## BET11, Bet1-like SNARE 1-1, Arabidopsis thaliana

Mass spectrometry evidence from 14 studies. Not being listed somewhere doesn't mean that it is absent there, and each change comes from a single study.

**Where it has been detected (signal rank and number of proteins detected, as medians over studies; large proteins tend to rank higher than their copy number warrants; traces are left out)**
- seed  no. 2000 of 7800 (1 study)
- whole plant  no. 2700 of 7700 (2 studies, 2000 to 3300)
- dry seed  no. 1700 of 2800 (1 study)
- seedling  no. 2500 of 5000 (4 studies, 1800 to 3200)
- cultured cells  no. 2400 of 3500 (1 study)
- cell suspension culture  no. 3100 of 4800 (1 study)
- root  no. 4000 of 6200 (2 studies, 2700 to 5300)

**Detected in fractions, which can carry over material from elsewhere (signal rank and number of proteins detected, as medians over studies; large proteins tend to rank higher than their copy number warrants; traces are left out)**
- seed, polysomes  no. 880 of 5300 (1 study)
- root, plasma membrane  no. 1000 of 4800 (1 study)
- seed, monosomes  no. 1300 of 6300 (1 study)

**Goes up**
- Arabidopsis thaliana Col-0 plants; nitrogen starvation vs control with nitrogen: 1.8× (n=4)
- Arabidopsis thaliana plants; nitrogen starvation vs control with nitrogen, in atg5 knockout: 4.2× (n=4)
- Arabidopsis thaliana plants; nitrogen starvation vs control with nitrogen, in atg7 knockout: 2.7× (n=4)

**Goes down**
- seeds of Arabidopsis thaliana accession Cvi-0; imbibed (48 h) vs after-ripened seeds, monosomal fraction: 3.4× (n=3)